== Macaca fascicularis XPOT – Exportin-T ==

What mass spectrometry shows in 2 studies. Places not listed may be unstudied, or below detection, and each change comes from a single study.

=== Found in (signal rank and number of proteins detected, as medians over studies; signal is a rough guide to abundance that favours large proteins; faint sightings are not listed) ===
  spinal cord  #1100 of 5200 (1 study)
  cerebral cortex  #1900 of 5300 (1 study)
  liver  #2600 of 4300 (1 study)